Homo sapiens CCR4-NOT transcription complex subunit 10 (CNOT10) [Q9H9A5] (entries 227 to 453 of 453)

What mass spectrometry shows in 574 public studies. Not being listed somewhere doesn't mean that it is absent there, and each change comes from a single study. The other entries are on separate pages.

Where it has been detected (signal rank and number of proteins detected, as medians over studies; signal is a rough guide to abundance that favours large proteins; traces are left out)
- SU.86.86 cells [rank 3600 of 7900 (1 study)]
- SK-N-BE(2) cells [rank 3300 of 6600 (2 studies, 2900 to 3600)]
- coronary artery smooth muscle cells [rank 2600 of 4000 (1 study)]
- HEK293 Flp-In cells [rank 3700 of 8400 (1 study)]
- BT-549 cells [rank 3400 of 7200 (2 studies, 3100 to 3800)]
- BT40 cells [rank 2800 of 4600 (1 study)]
- OCI-AML2 cells [rank 3200 of 6100 (1 study)]
- 22Rv1 cells [rank 3100 of 6000 (5 studies, 2600 to 3300)]
- Caco-2 cells (Homo sapiens with Severe acute respiratory syndrome coronavirus 2) [rank 3200 of 6300 (2 studies, 2600 to 3900)]
- pelvis bone marrow [rank 3000 of 5500 (1 study)]
- luminal progenitor cells [rank 3100 of 5800 (1 study)]
- kidney endothelial cells [rank 3800 of 8500 (1 study)]
- iPSC-derived midbrain progenitor cells [rank 3300 of 6700 (1 study)]
- A549-ACE2 cells [rank 3100 of 5700 (2 studies, 2700 to 3400)]
- PLB-985 cells [rank 3100 of 5900 (1 study)]
- U251 cells [rank 3300 of 6600 (2 studies, 2900 to 3700)]
- KYSE-270 cells [rank 3700 of 8300 (1 study)]
- lung endothelial cells [rank 3800 of 8500 (1 study)]
- Huh7 cells (Homo sapiens with SARS coronavirus) [rank 3300 of 6500 (1 study)]
- neurons [rank 3100 of 5800 (1 study)]
- colorectal tumor [rank 3700 of 8000 (2 studies, 3600 to 3800)]
- MCF-7 cells [rank 3500 of 7200 (13 studies, middle half 3100 to 3900)]
- blood outgrowth endothelial cells [rank 3800 of 8300 (1 study)]
- tumor [rank 3300 of 6200 (1 study)]
- COR-L24 cells [rank 3800 of 8500 (1 study)]
- liver metastasis [rank 3500 of 7000 (1 study)]
- SK-BR-3 cells [rank 3100 of 5600 (1 study)]
- KG-1a cells [rank 3200 of 6000 (1 study)]
- cardiac endothelial cells [rank 3800 of 8400 (1 study)]
- urothelial cells [rank 3600 of 7500 (1 study)]
- WaGa cells (Homo sapiens with Merkel cell polyomavirus) [rank 2700 of 4200 (1 study)]
- HepG2 cells [rank 3600 of 7400 (14 studies, middle half 3200 to 4200)]
- A549-ACE2 cells (Homo sapiens with Severe acute respiratory syndrome coronavirus 2) [rank 3200 of 5700 (2 studies, 2900 to 3500)]
- Hs 578T cells [rank 3100 of 5600 (2 studies, 3000 to 3300)]
- urothelial cells (Homo sapiens with BK polyomavirus) [rank 3600 of 7500 (1 study)]
- MOLT-4 cells [rank 3100 of 5600 (2 studies, 2800 to 3400)]
- T cells [rank 3000 of 5300 (2 studies, 2800 to 3200)]
- bone marrow plasma cells [rank 3200 of 5900 (1 study)]
- LNCaP cells [rank 3400 of 6400 (4 studies, 2600 to 4000)]
- SK-N-SH cells (Homo sapiens with Severe acute respiratory syndrome coronavirus 2) [rank 2900 of 4600 (1 study)]
- AML cells [rank 3200 of 5800 (4 studies, 1400 to 4100)]
- double-positive cells [rank 3200 of 5800 (1 study)]
- mobilized peripheral blood CD34+ cells [rank 3900 of 8300 (1 study)]
- liver endothelial cells [rank 3900 of 8400 (1 study)]
- aortic endothelial cells [rank 3900 of 8600 (1 study)]
- THP-1 macrophages [rank 3200 of 5500 (3 studies, 2300 to 3700)]
- HUVEC-CS cells [rank 3300 of 5900 (1 study)]
- SIG-M5 cells [rank 3300 of 5800 (1 study)]
- AsPC-1 cells [rank 3500 of 6700 (1 study)]
- placenta barrier model [rank 3600 of 7000 (1 study)]
- ML-2 cells [rank 3300 of 5800 (1 study)]
- induced hepatocytes [rank 3300 of 5900 (1 study)]
- THP-1 cells (Homo sapiens with Semliki Forest virus) [rank 3000 of 4900 (1 study)]
- U-937 cells [rank 3500 of 6400 (3 studies, 1800 to 3800)]
- TT cells [rank 3900 of 8100 (1 study)]
- vertebra [rank 3300 of 5700 (1 study)]
- astrocytes [rank 3200 of 5600 (1 study)]
- skin fibroblasts [rank 2800 of 4100 (1 study)]
- Mono-Mac-6 cells [rank 3300 of 6000 (1 study)]
- MDA-MB-231 cells [rank 3300 of 5900 (17 studies, middle half 2700 to 3500)]
- transplanted colon organoids [rank 3600 of 6700 (1 study)]
- mammary xenograft tumor (Homo sapiens with Mus musculus) [rank 3900 of 8100 (1 study)]
- esophagus [rank 3300 of 5900 (2 studies, 2600 to 4100)]
- prostate cancer cells [rank 4000 of 8400 (2 studies, 3800 to 4200)]
- medulloblastoma tumor [rank 4000 of 8300 (1 study)]
- NBL-S cells [rank 2700 of 3900 (1 study)]
- MelJuSo cells [rank 3600 of 6700 (1 study)]
- 1321N1 cells [rank 4600 of 11000 (1 study)]
- SUM159PT cells [rank 3400 of 6000 (4 studies, 2000 to 3900)]
- PL-21 cells [rank 3300 of 5700 (1 study)]
- hTERT RPE-1 cells [rank 3900 of 7800 (2 studies, 3600 to 4200)]
- JeKo-1 cells [rank 3300 of 5500 (1 study)]
- lung [rank 4400 of 9800 (2 studies, 3900 to 4800)]
- A375 cells [rank 3500 of 6200 (10 studies, middle half 2900 to 4000)]
- lung adenocarcinoma cells [rank 3700 of 7100 (2 studies, 3700 to 3800)]
- T47D cells [rank 3400 of 5900 (3 studies, 2600 to 3600)]
- colorectal cancer organoids [rank 3600 of 6400 (1 study)]
- ovarian tumor [rank 3800 of 7300 (3 studies, 2700 to 4300)]
- renal proximal tubular epithelial cells [rank 3900 of 7500 (1 study)]
- skin organoid epidermis [rank 3800 of 7100 (1 study)]
- astrocytes (Homo sapiens with Human immunodeficiency virus 1 with Severe acute respiratory syndrome coronavirus 2) [rank 3400 of 5600 (1 study)]
- PANC-1 cells [rank 4000 of 7800 (3 studies, 2100 to 4500)]
- OV81.2 cells [rank 3800 of 7200 (1 study)]
- NT2-D1 cells [rank 3100 of 4800 (1 study)]
- SD-1 cells [rank 3400 of 5700 (1 study)]
- OCI-AML5 cells [rank 3500 of 5900 (1 study)]
- renal proximal tubular epithelial cells (Homo sapiens with BK polyomavirus) [rank 3900 of 7500 (1 study)]
- peripheral blood mononuclear cells [rank 3500 of 5900 (3 studies, 3400 to 3600)]
- colon cancer cells [rank 3600 of 6100 (1 study)]
- MDA-MB-231-LM2 cells [rank 3400 of 5600 (1 study)]
- tumor pericytes [rank 3400 of 5600 (1 study)]
- pancreatic islets [rank 3500 of 5800 (2 studies, 2500 to 4400)]
- Huh7 cells [rank 3900 of 7500 (8 studies, middle half 3300 to 4400)]
- leukemic stem/progenitor cells [rank 4000 of 7800 (1 study)]
- naive T cells [rank 3400 of 5400 (1 study)]
- pancreatic neuroendocrine neoplasm [rank 3800 of 7000 (1 study)]
- HLE-B3 cells [rank 3100 of 4600 (1 study)]
- pancreatic tumor [rank 4200 of 8200 (2 studies, 3800 to 4600)]
- N/TERT-1 keratinocytes [rank 3800 of 6900 (1 study)]
- QBI-293 cells [rank 3900 of 7000 (1 study)]
- astrocytes (Homo sapiens with Severe acute respiratory syndrome coronavirus 2) [rank 3500 of 5600 (1 study)]
- DU145 cells [rank 3600 of 6200 (2 studies, 3600 to 3700)]
- U-87 MG cells [rank 4100 of 7900 (2 studies, 3900 to 4400)]
- SKM-1 cells [rank 3600 of 6000 (1 study)]
- A549 cells (Homo sapiens with Influenza B virus) [rank 3400 of 5300 (1 study)]
- Burkitt lymphoma tumor [rank 3300 of 4900 (1 study)]
- BT-474 cells [rank 3700 of 6100 (3 studies, 3700 to 4100)]
- SK-MEL-28 cells [rank 4900 of 11000 (1 study)]
- iPSC-derived dopaminergic neurons [rank 4400 of 8800 (1 study)]
- U1 cells (Homo sapiens with Human immunodeficiency virus 1) [rank 3800 of 6400 (1 study)]
- CD4+ CAR-T cells [rank 3400 of 5100 (1 study)]
- RCC4 cells [rank 3800 of 6300 (1 study)]
- EGI-1 cells [rank 3600 of 5800 (1 study)]
- memory T cells [rank 3600 of 5500 (1 study)]
- HCT-15 cells [rank 3700 of 5900 (2 studies, 3000 to 4400)]
- patient-derived tumoroids [rank 3900 of 6600 (1 study)]
- liver [rank 4000 of 7000 (3 studies, 3600 to 4200)]
- vertebra bone marrow [rank 3600 of 5400 (1 study)]
- SKOV3-IP1 cells [rank 3800 of 6300 (1 study)]
- gastric cancer cell lines [rank 4200 of 7500 (1 study)]
- MEG-01 cells [rank 4100 of 7300 (2 studies, 3700 to 4600)]
- low-grade serous ovarian carcinoma cell lines [rank 3600 of 5500 (1 study)]
- SK-N-BE(2) cells (Homo sapiens with Human alphaherpesvirus 3) [rank 3600 of 5600 (1 study)]
- germinal vesicle oocytes [rank 3800 of 6000 (1 study)]
- articular chondrocytes [rank 4100 of 7200 (1 study)]
- CD4+ T cells [rank 4300 of 7700 (2 studies, 3800 to 4800)]
- synovial membrane [rank 4100 of 7000 (1 study)]
- kidney [rank 3900 of 6400 (1 study)]
- Ewing sarcoma xenograft tumors (Homo sapiens with Mus musculus) [rank 3700 of 5600 (1 study)]
- colon goblet cells [rank 4000 of 6800 (1 study)]
- kidney tubular epithelial cells [rank 4800 of 9200 (1 study)]
- LPS141 cells [rank 4000 of 6600 (1 study)]
- monocyte-derived macrophages [rank 3800 of 5800 (2 studies, 3700 to 3800)]
- MM6 cells [rank 3800 of 5900 (1 study)]
- differentiated neural progenitor cells [rank 3800 of 5900 (1 study)]
- peripheral blood leukemia cells [rank 3700 of 5600 (3 studies, 3200 to 3900)]
- WM239A cells [rank 4300 of 7200 (1 study)]
- lung tumor [rank 4200 of 6800 (2 studies, 4000 to 4300)]
- iPSC-derived neurons [rank 4200 of 6900 (5 studies, 2700 to 4700)]
- iPSC-derived endothelial cells [rank 4200 of 6700 (1 study)]
- exocrine pancreas [rank 4200 of 6700 (1 study)]
- BE(2)-C cells [rank 4400 of 7400 (1 study)]
- KM12L4a cells [rank 3900 of 5600 (1 study)]
- SNU-387 cells [rank 4100 of 6300 (2 studies, 2900 to 5400)]
- midbrain organoids [rank 4200 of 6300 (1 study)]
- intestinal organoid monolayers (Homo sapiens with microbial community) [rank 4200 of 6300 (1 study)]
- bone marrow mesenchymal stromal cells [rank 4100 of 5800 (1 study)]
- endothelial colony forming cells [rank 4900 of 8300 (1 study)]
- GAMG cells [rank 4600 of 7400 (1 study)]
- microglia [rank 4600 of 7200 (1 study)]
- pancreas [rank 4300 of 6300 (2 studies, 4200 to 4400)]
- MD55A3 cells [rank 4800 of 7700 (1 study)]
- proximal tubular epithelial cells [rank 4300 of 6400 (1 study)]
- pericytes [rank 4400 of 6500 (1 study)]
- jejunal enteroids [rank 4500 of 6700 (1 study)]
- enteroids [rank 4400 of 6300 (1 study)]
- OV231 cells [rank 4700 of 7200 (1 study)]
- prostate cancer organoids [rank 4600 of 7100 (1 study)]
- breast [rank 4700 of 7300 (1 study)]
- breast tumor [rank 4600 of 6700 (1 study)]
- iPSC-derived retinal pigment epithelium [rank 4900 of 7600 (1 study)]
- metastatic pancreatic ductal adenocarcinoma tumor [rank 4700 of 7000 (1 study)]
- prefrontal cortex [rank 5200 of 8500 (1 study)]
- valve interstitial cells [rank 4900 of 7600 (1 study)]
- liver sinusoidal endothelial cells [rank 4700 of 6800 (1 study)]
- HMC3 cells [rank 5400 of 8200 (1 study)]
- IMR-90 cells [rank 5200 of 7500 (1 study)]

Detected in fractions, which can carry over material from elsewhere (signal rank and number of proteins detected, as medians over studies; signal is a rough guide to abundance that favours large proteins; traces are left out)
- C-33 A cells, cytoplasm [rank 590 of 2300 (1 study)]
- HEK293F cells, sucrose cushion pellet [rank 580 of 2000 (1 study)]
- SiHa cells, cytoplasm [rank 610 of 2200 (1 study)]
- fibroblasts, organelles [rank 1200 of 6700 (1 study)]
- fibroblasts, organelles (Homo sapiens with Murine respirovirus) [rank 1200 of 6700 (1 study)]
- K562 cells, NP-40-soluble fraction [rank 1400 of 5400 (1 study)]

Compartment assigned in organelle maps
- ribosome [Flp-In 293 cells, iNeurons]

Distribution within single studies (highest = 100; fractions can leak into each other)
- induced pluripotent stem cells 100, embryoid bodies 80, foreskin fibroblasts 56
- RKO cells 100, induced pluripotent stem cells 90, HT-29 cells 41
- THP-1 cells 100, EOL-1 cells 90, HEL92.1.7 cells 86, HL-60 cells 81, down to MM6 cells 39
- HuH-1 cells 100, HepG2 cells 71, HuH-6 cells 66, Huh7 cells 64, down to SNU-387 cells 38
- HPAC cells 100, MIA PaCa-2 cells 69, SW1990 cells 63, PANC-1 cells 60, down to AsPC-1 cells 28
- HuH-1 cells 100, HepG2 cells 71, Huh-6 cells 66, Huh7 cells 64, down to PH5CH-LTm cells 31
- fractions of neural stem cells: cytosol 100, whole 86, nucleus 36
- fractions of HEK293T cells: whole 100, microsomes 90, REEP5-positive ER membrane vesicles 50

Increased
- human 22Rv1 prostate cancer cells vs human RWPE-1 benign prostate epithelial cells | 22Rv1 prostate cancer cells vs benign RWPE-1 cells, both in MEM | 1.8x (n=3)
- urea-soluble insoluble fraction of human HEK293 cells transfected with huntingtin exon 1 constructs | Httex1 72Q-GFP vs GFP alone | 2.7x (n=3)
- human HEK293T cells | MG132 vs DMSO in cysteine-free medium | 1.6x (n=4)
- human induced pluripotent stem cells 201B7 vs human dermal fibroblasts HDF1388 in culture | iPSC 201B7 vs parental dermal fibroblasts | 3.2x (n=3)
- liver tissue from patients with hepatocellular carcinoma | hepatocellular carcinoma tumor vs adjacent non-tumor tissue | 1.9x (n=124)
- liver tissue of hepatocellular carcinoma patients | hepatocellular carcinoma tumor vs matched adjacent non-tumor tissue | 2.2x (n=8)
- soluble nuclear fraction of human MB135 myoblasts with inducible PABPN1 Ala16 | doxycycline-induced expanded PABPN1 (Ala16) vs vehicle | 2x (n=3)
- pancreatic cells differentiated in vitro from human embryonic stem cell line HUES8 | day 59 duct-like organoids vs day 13 pancreatic progenitors | 1.6x (n=3)
- human SH-SY5Y neuroblastoma cells | differentiated vs undifferentiated, wild type | 1.6x (n=3)
- human SKOV3-IP1 ovarian cancer cells | 500 nM decitabine vs untreated | 1.6x (n=3)
- chromatin fraction of human U2OS cells | H2O2 (20 min) vs untreated | 2.1x (n=4)
- chromatin fraction of human U2OS cells | H2O2 (60 min) vs untreated | 3x (n=4)

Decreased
- human CD4+ T cells infected in vitro with wild-type HIV-1 | tazemetostat vs DMSO, wild-type HIV-1 infection | 1.6x (n=6)
- human HCT116 colorectal carcinoma cells | auranofin vs untreated control | quantified only in control (n=3)
- human HEK293 cells grown on galactose medium | HA-tagged Orf9b expression vs mock, in wild-type cells | quantified only in WT mock (n=4)
- human HL-60 clone 15 cells | sodium butyrate plus IL-5 (5 days) vs undifferentiated | 1.5x (n=4)
- human HT-29 colorectal adenocarcinoma cells | 25 µM mitragynine (24 h) vs DMSO vehicle | 1.6x (n=5)
- human hiPSC-derived Ngn2-induced neurons vs human hiPSCs | Ngn2-induced neurons (18 days) vs hiPSCs | 1.7x (n=2)
- human KOLF2.1J iPSCs differentiated into neurons in culture | day 14 of neuronal differentiation vs undifferentiated iPSCs | 1.5x (n=5)
- human KOLF2.1J iPSCs differentiated into neurons in culture | day 21 of neuronal differentiation vs undifferentiated iPSCs | 1.8x (n=5)
- human KOLF2.1J iPSCs differentiated into neurons in culture | day 28 of neuronal differentiation vs undifferentiated iPSCs | 1.7x (n=5)
- human Ff-I01 iPSCs differentiated into hepatocyte-like cells in 2D culture | day 7 of differentiation vs day 0 iPSCs | 1.8x (n=3)
- human Ff-I01 iPSCs differentiated into hepatocyte-like cells in 2D culture | day 9 of differentiation vs day 0 iPSCs | 1.6x (n=3)
- human Ff-I01 iPSCs differentiated into hepatocyte-like cells in 2D culture | day 11 of differentiation vs day 0 iPSCs | 1.5x (n=3)
- human Ff-I01 iPSCs differentiated into hepatocyte-like cells in 2D culture | day 13 of differentiation vs day 0 iPSCs | 1.5x (n=3)
- human MDA-MB-231 breast cancer cells | palbociclib (7 days) vs DMSO, in serum-containing medium | 1.3x (n=2)
- human PaTu-8988T pancreatic cancer cells | 5 uM brequinar (24 h) vs DMSO | 1.4x (n=3)
- human WI-38 fibroblast cells | aging vs control | 1.5x

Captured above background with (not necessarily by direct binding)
- streptavidin pull-downs from human cells expressing miniTurbo-OPTN-GFP | biotin labeling vs no biotin, both after bafilomycin A1 pretreatment | 31x (n=4)
- lncRNA RAP-MS pull-downs from human foreskin fibroblasts lytically infected with HCMV Toledo | RNA1.2 sense probe vs antisense probe | quantified only in RNA1.2 sense (n=2)
- lncRNA RAP-MS pull-downs from human foreskin fibroblasts lytically infected with HCMV Toledo | RNA4.9 sense probe vs antisense probe | quantified only in RNA4.9 sense (n=2)
- streptavidin pull-downs of biotinylated proteins from human HEK293 Flp-In T-REx cells carrying BirA*-FLAG-HDLBP | BirA*-FLAG-HDLBP induced (doxycycline) vs uninduced, both with biotin | quantified only in HDLBP BioID (n=2)
- streptavidin pull-downs of APEX2-labelled proteins from human HEK293 cells expressing APEX2-fused constructs | wild-type TTP-APEX2 pull-down vs GFP-APEX2 pull-down | 3.1x (n=3)
- streptavidin pull-downs of APEX2-labelled proteins from doxycycline-induced human HEK293T cells expressing APEX2 fusion constructs | wild-type TTP-APEX2 pull-down vs GFP-APEX2 control | 2.6x (n=3)
- streptavidin pull-downs of APEX2-labelled proteins from human HEK293T cells expressing APEX2 fusion constructs | wild-type ZFP36L1-APEX2 pull-down vs GFP-APEX2 control | 2.2x (n=3)
- anti-FLAG/STREP affinity purifications from human HEK293T cells | FLAG-STREP-Elongin-C/MYC-Elongin-B pull-down vs FLAG-STREP empty vector pull-down | quantified only in Elongin-C bait (n=3)
- streptavidin pull-downs of biotinylated proteins from human U87-MG cells expressing doxycycline-induced MX2 constructs with TurboID | MX2-TurboID fusion vs TurboID released from MX2 (T2A control), both infected with HSV-1 | 2.1x (n=4)

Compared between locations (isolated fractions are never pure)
- Homo sapiens | primary adipocytes vs stromal vascular fraction | 2.3x lower (n=7)
- Homo sapiens | fibroblasts vs iPSCs | 1.8x lower (n=3)
- Homo sapiens | foreskin fibroblasts vs H9 embryonic stem cells | 1.3x lower (n=3)
- Homo sapiens | foreskin fibroblasts vs HS980 embryonic stem cells | 1.5x lower (n=3)
- Homo sapiens | HT-29 cells vs iPSCs | 2.1x lower (n=3)
- human neural stem cells | nucleus vs whole cell input | 2.4x lower (n=4)
- human neural stem cells | nucleus vs cytosol | 2.8x lower (n=4)

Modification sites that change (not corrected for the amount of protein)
- S521 phosphorylation (Q9H9A5): human PANC-1 pancreatic carcinoma cells | vvDD-IL2 vaccinia virus infection vs mock | 1.5x lower (n=4)